# ITPK1 (Inositol-tetrakisphosphate 1-kinase), Homo sapiens [Q13572] (entries 1 to 225 of 451)

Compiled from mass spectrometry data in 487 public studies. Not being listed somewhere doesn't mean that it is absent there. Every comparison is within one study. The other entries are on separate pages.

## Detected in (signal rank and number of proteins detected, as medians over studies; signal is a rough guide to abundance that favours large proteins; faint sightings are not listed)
- OPM-2 cells  #1200 of 8100 (1 study)
- mature monocyte-derived dendritic cells  #940 of 3800 (1 study)
- NCI-H292 cells  #1200 of 6000 (1 study)
- KM12SM cells  #1300 of 6700 (1 study)
- KM12C cells  #1400 of 6800 (1 study)
- monocyte-derived mature dendritic cells  #1000 of 3900 (1 study)
- SK-BR-3 cells  #1300 of 5600 (3 studies, 1200 to 1700)
- SW1990 cells  #1600 of 7000 (1 study)
- BT-474 cells  #1500 of 5800 (4 studies, 1300 to 1700)
- mature monocyte-derived dendritic cells (Homo sapiens with human herpesvirus 1)  #1200 of 3800 (1 study)
- monocyte-derived mature dendritic cells (Homo sapiens with Human alphaherpesvirus 2)  #1200 of 3900 (1 study)
- SCaBER cells  #1500 of 5400 (1 study)
- monocyte-derived mature dendritic cells (Homo sapiens with Human alphaherpesvirus 1)  #1300 of 3900 (1 study)
- mature monocyte-derived dendritic cells (Homo sapiens with human herpesvirus 2)  #1300 of 3800 (1 study)
- MCF-7 cells  #1500 of 5400 (25 studies, middle half 1200 to 2600)
- EA.hy926 cells  #1900 of 7900 (2 studies, 1700 to 2100)
- EGI-1 cells  #1700 of 5800 (1 study)
- WM239A cells  #1900 of 7200 (1 study)
- LS180 cells  #2300 of 11000 (1 study)
- colon organoids  #1900 of 7500 (1 study)
- cerebral cortex  #1700 of 5500 (4 studies, 1300 to 2500)
- T47D cells  #1700 of 5600 (5 studies, 920 to 2900)
- intestinal organoid monolayers (Homo sapiens with microbial community)  #1800 of 6300 (1 study)
- CaOV3 cells  #1700 of 5000 (1 study)
- induced pluripotent stem cells  #2100 of 7500 (16 studies, middle half 1700 to 3000)
- neutrophils  #1700 of 5000 (1 study)
- DU145 cells  #1900 of 6200 (2 studies, 1500 to 2300)
- sperm  #1800 of 5000 (3 studies, 1300 to 3700)
- SW1463 cells  #2300 of 8600 (1 study)
- HEK293 Flp-In cells  #2300 of 8400 (1 study)
- LNCaP cells  #2000 of 6300 (5 studies, 1200 to 2700)
- MFM223 and MDA-MB-231 cells  #2100 of 6900 (1 study)
- transplanted colon organoids  #2100 of 6700 (1 study)
- prostate cancer cells  #2500 of 9600 (1 study)
- MCF10A cells  #2200 of 7300 (4 studies, 1700 to 2500)
- N/TERT keratinocytes  #1800 of 4700 (1 study)
- IGROV1 cells  #1800 of 5200 (1 study)
- 22Rv1 cells  #2100 of 6700 (3 studies, 1700 to 3200)
- SNU-C5 cells (Homo sapiens with Escherichia coli)  #2500 of 9100 (1 study)
- iPSC-derived cardiomyocyte differentiation culture  #1700 of 4400 (1 study)
- cultured breast cell line  #2200 of 6900 (1 study)
- HT-29 cells  #2400 of 8300 (4 studies, 1700 to 3600)
- SNU-C5 cells  #2400 of 8000 (1 study)
- frontal cortex  #2000 of 5500 (2 studies, 1400 to 2500)
- SK-MEL-28 cells  #2800 of 11000 (1 study)
- VL-17A cells  #2100 of 6100 (1 study)
- SK-OV-3 cells  #1700 of 3900 (3 studies, 1600 to 1800)
- KM12 cells  #2100 of 5500 (2 studies, 1400 to 2700)
- BE(2)-C cells  #2400 of 7400 (1 study)
- AsPC-1 cells  #2100 of 5300 (2 studies, 1400 to 2700)
- CA1 region of hippocampus  #2100 of 5300 (1 study)
- MelJuSo cells  #2300 of 6700 (1 study)
- BT-549 cells  #2000 of 4800 (1 study)
- white matter  #1800 of 3600 (3 studies, 1000 to 3400)
- aortic smooth muscle cells  #2100 of 5300 (1 study)
- SW480 cells  #2500 of 7400 (6 studies, 1900 to 3900)
- entorhinal cortex  #2000 of 4800 (1 study)
- colon goblet cells  #2400 of 6800 (1 study)
- cortical organoids  #2300 of 6100 (1 study)
- colorectal tumor  #2700 of 8000 (2 studies, 1700 to 3700)
- bronchial epithelial cells  #2300 of 5500 (1 study)
- lymphoma cell lines  #2900 of 9100 (1 study)
- pancreas  #2400 of 6200 (1 study)
- MCF7 and T47D cells  #2600 of 7400 (1 study)
- LNCaP AI cells  #2500 of 6700 (1 study)
- HPAF-II cells  #1600 of 2700 (1 study)
- SW48 cells  #1800 of 3400 (1 study)
- SK-MEL-2 cells  #2500 of 6600 (1 study)
- breast tumor  #2200 of 4900 (1 study)
- substantia nigra  #2200 of 5000 (2 studies, 2200 to 2300)
- olfactory bulb  #1800 of 3000 (2 studies, 1600 to 1900)
- HBEC3-KT cells  #2200 of 4600 (1 study)
- LP-1 cells  #2900 of 8100 (1 study)
- HPAC cells  #2100 of 4300 (2 studies, 1500 to 2700)
- brainstem  #2000 of 4000 (1 study)
- BxPC-3 cells  #1900 of 3400 (2 studies)
- NB4 cells  #2000 of 3800 (1 study)
- NCI-H929 cells  #3000 of 8500 (1 study)
- Flp-In 293 cells  #2800 of 7700 (1 study)
- HAP1 cells  #2700 of 7100 (10 studies, middle half 2500 to 2900)
- stem cell-derived cerebral organoids  #2400 of 5600 (1 study)
- JJN-3 cells  #3000 of 8400 (1 study)
- colorectal cancer organoids  #2600 of 6300 (2 studies, 2200 to 3100)
- MCF7-TR cells  #1900 of 3100 (1 study)
- KM12L4a cells  #2500 of 5600 (1 study)
- iPSC-derived microglia  #2700 of 6700 (2 studies, 1900 to 3500)
- SUM159PT cells  #2500 of 5600 (3 studies, 1700 to 2900)
- NCI-H2030 cells  #2500 of 5600 (2 studies, 1800 to 3200)
- Hs 766T cells  #1700 of 2700 (1 study)
- LPS141 cells  #2700 of 6600 (1 study)
- intestinal epithelial cell monolayers  #2500 of 5500 (1 study)
- keratinocytes  #2200 of 4200 (5 studies, 2000 to 2800)
- HaCaT cells  #3100 of 8400 (3 studies, 2700 to 4400)
- temporal cortex  #2300 of 4800 (2 studies, 1800 to 2900)
- perirhinal cortex  #2400 of 4900 (1 study)
- dentate gyrus  #2400 of 4900 (1 study)
- bronchial epithelial cells (Homo sapiens with Severe acute respiratory syndrome coronavirus 2)  #2500 of 5400 (1 study)
- EBC-1 cells  #2900 of 7100 (1 study)
- LS1034 cells  #3000 of 7900 (1 study)
- QBI-293 cells  #2900 of 7000 (1 study)
- bronchial epithelial cells (Homo sapiens with Severe acute respiratory syndrome-related coronavirus)  #2500 of 5400 (1 study)
- brain  #2400 of 4900 (4 studies, 1100 to 3200)
- LS174T cells  #2000 of 3500 (1 study)
- OVCAR-8 cells  #2800 of 6600 (1 study)
- cerebellum  #2100 of 3700 (1 study)
- motor cortex  #1900 of 3000 (1 study)
- iPSC-derived neurons  #2800 of 6600 (5 studies, 1700 to 4200)
- BeWo b30 cells  #2000 of 3400 (1 study)
- MD55A3 cells  #3100 of 7700 (1 study)
- colorectal adenoma  #2600 of 5200 (2 studies, 2200 to 2900)
- hippocampus  #2300 of 4200 (3 studies, 2200 to 2400)
- sensorimotor cortex  #2000 of 3200 (1 study)
- LN-229 cells  #1900 of 2900 (1 study)
- SK-N-BE(2)-C cells  #2500 of 4700 (1 study)
- GP2d cells  #2800 of 6200 (1 study)
- tumor  #2900 of 6200 (1 study)
- middle temporal gyrus  #2100 of 3200 (1 study)
- A549 cells  #3100 of 7400 (16 studies, middle half 2900 to 3600)
- PSN1 cells  #3400 of 8900 (1 study)
- H9 embryonic stem cells  #2500 of 4600 (1 study)
- jejunal mucosa  #2900 of 6400 (1 study)
- MDA-MB-231-LM2 cells  #2700 of 5600 (1 study)
- embryonic stem cells  #3100 of 7200 (5 studies, 2200 to 3600)
- mammary epithelial and breast cancer cell lines  #2400 of 4300 (1 study)
- T24 cells  #3200 of 7700 (2 studies, 3200 to 3300)
- PC-3 cells  #3100 of 7200 (6 studies, 2500 to 4600)
- Merkel cell carcinoma xenograft tumor (Homo sapiens with Mus musculus)  #3800 of 11000 (1 study)
- pluripotent stem cells  #2800 of 5600 (1 study)
- blastocyst  #2800 of 5800 (1 study)
- HEK293 cells  #3100 of 7100 (27 studies, middle half 2400 to 3900)
- Capan-2 cells  #2600 of 4900 (1 study)
- JeKo-1 cells  #2800 of 5500 (1 study)
- A2780 cells  #3200 of 7300 (3 studies, 3100 to 3200)
- HEK293T cells (Homo sapiens with Severe acute respiratory syndrome coronavirus 2)  #2700 of 5200 (1 study)
- DLD-1 cells  #3600 of 8900 (3 studies, 2900 to 4400)
- iPSC-derived astrocytes (Homo sapiens with JC polyomavirus)  #3300 of 7600 (1 study)
- KGN cells  #2500 of 4200 (2 studies, 1900 to 3000)
- patient-derived tumoroids  #3100 of 6600 (1 study)
- urothelial tumor cells  #2300 of 3700 (1 study)
- HEK293T cells  #3300 of 7100 (20 studies, middle half 2900 to 3800)
- pancreatic cancer cell lines  #2300 of 3500 (1 study)
- melanoma  #3300 of 7400 (2 studies, 1600 to 5100)
- RKO cells  #3200 of 7000 (5 studies, 2700 to 3700)
- blood neutrophils  #2500 of 4300 (5 studies, 2300 to 2800)
- iPSC-derived macrophages  #2600 of 4500 (2 studies, 2100 to 3100)
- urothelial tumoroids  #2400 of 3800 (1 study)
- T-REx-293 cells  #3300 of 7100 (2 studies, 3100 to 3500)
- CD8+ CAR-T cells  #3100 of 6400 (1 study)
- microglia  #3300 of 7200 (1 study)
- MDA-MB-231 cells  #3000 of 5900 (13 studies, middle half 2700 to 4200)
- parietal cortex  #2400 of 3700 (1 study)
- GSC456 glioblastoma stem cells  #3300 of 7000 (1 study)
- Flp-In T-REx 293 cells  #3600 of 8300 (1 study)
- peripheral blood mononuclear cells  #3200 of 6300 (2 studies)
- HCT116 cells  #3300 of 6700 (16 studies, middle half 3000 to 4000)
- pancreatic cancer cells  #3400 of 7000 (2 studies, 3200 to 3500)
- pancreatic duct-like organoids  #2500 of 3900 (1 study)
- HL-60 cells  #3100 of 5900 (1 study)
- trophectoderm-like cells  #3800 of 8600 (1 study)
- ChiPS4 cells  #2500 of 3900 (1 study)
- liver metastasis  #3400 of 7000 (1 study)
- Purkinje cells  #2400 of 3400 (1 study)
- KURAMOCHI cells  #2900 of 5100 (1 study)
- H1299 cells  #3500 of 7500 (2 studies, 3400 to 3600)
- jejunal enteroids  #3300 of 6700 (1 study)
- SW620 cells  #3400 of 6800 (3 studies, 2400 to 4200)
- skin fibroblasts  #3500 of 7300 (2 studies, 2900 to 4100)
- OKF6/TERT1 cells  #2600 of 4100 (1 study)
- urothelial cells (Homo sapiens with BK polyomavirus)  #3600 of 7500 (1 study)
- occipital cortex  #2600 of 3800 (1 study)
- urothelial cells  #3600 of 7500 (1 study)
- HCC1937 cells  #2700 of 4100 (1 study)
- kidney  #3400 of 6400 (1 study)
- NCI-H660 cells  #4100 of 9500 (1 study)
- AGS cells  #3100 of 5300 (3 studies, 2400 to 3400)
- enteroids  #3400 of 6300 (1 study)
- SaOS-2 cells  #3600 of 7000 (1 study)
- A549 cells (Homo sapiens with Severe acute respiratory syndrome coronavirus 2)  #3300 of 6000 (2 studies, 2800 to 3800)
- K029A cells  #3400 of 6300 (1 study)
- Hs 578T cells  #3200 of 5500 (1 study)
- monocytes  #2700 of 3900 (1 study)
- SK-MEL-239 cells  #2900 of 4700 (1 study)
- pancreatic neuroendocrine neoplasm  #3600 of 7000 (1 study)
- jejunal enterocytes  #3400 of 6200 (1 study)
- gastric cancer cell lines  #3800 of 7500 (1 study)
- Jurkat cells  #3800 of 7500 (7 studies, 2700 to 4700)
- ovarian tumor  #3900 of 8100 (2 studies, 3200 to 4700)
- HCT-15 cells  #3400 of 5900 (2 studies, 3000 to 3700)
- HepAD38 cells  #2900 of 4400 (1 study)
- BT-20 cells  #2800 of 4000 (1 study)
- pelvis  #3200 of 5400 (1 study)
- 2-cell embryo  #3400 of 6100 (1 study)
- mobilized peripheral blood CD34+ cells  #4000 of 8300 (1 study)
- LM2 cells  #3800 of 7400 (1 study)
- MV4-11 cells  #3800 of 7400 (3 studies, 3300 to 4700)
- leukemic stem/progenitor cells  #3900 of 7800 (1 study)
- U937 cells  #3800 of 7300 (1 study)
- OV81.2 cells  #3800 of 7200 (1 study)
- A431 cells  #4000 of 7900 (3 studies, 2900 to 4900)
- NB1 cells  #4100 of 8300 (2 studies, 3500 to 4700)
- A-498 cells  #3800 of 7400 (1 study)
- foreskin fibroblasts  #4200 of 9000 (1 study)
- dermal fibroblasts  #3800 of 7100 (2 studies, 1900 to 5600)
- Calu-3 cells (Homo sapiens with Severe acute respiratory syndrome coronavirus 2)  #3800 of 7400 (4 studies, 2300 to 4500)
- HepG2 cells  #3700 of 7000 (10 studies, middle half 3200 to 4700)
- medulloblastoma  #3900 of 7700 (2 studies, 3500 to 4400)
- hESC-derived organoids  #3800 of 7200 (1 study)
- OVSAHO cells  #3200 of 5000 (1 study)
- prefrontal cortex  #4200 of 8500 (1 study)
- Caco-2 cells (Homo sapiens with Severe acute respiratory syndrome coronavirus 2)  #3700 of 6300 (2 studies, 2800 to 4600)
- U2OS cells  #4100 of 8000 (5 studies, 3000 to 5000)
- glioma stem cells  #4300 of 8500 (2 studies, 3500 to 5200)
- granulosa cells  #3600 of 5700 (1 study)
- bronchoalveolar lavage fluid  #3200 of 4600 (1 study)
- A549 cells (Homo sapiens with Influenza B virus)  #3400 of 5300 (1 study)
- cultured cancer cells  #4300 of 8300 (1 study)
- A375 cells  #3900 of 6800 (7 studies, 3300 to 4500)
- NCI-H1568 cells  #4000 of 7200 (1 study)
- Mast97 cells  #4400 of 8700 (1 study)
- telencephalic organoids  #3700 of 5900 (1 study)
- glioblastoma cells  #4100 of 7200 (3 studies, 2700 to 5700)
- A673 cells  #3700 of 5900 (2 studies)
- low-grade serous ovarian carcinoma cell lines  #3500 of 5500 (1 study)
- TEX cells  #3900 of 6800 (1 study)
- SKOV3-IP1 cells  #3800 of 6300 (1 study)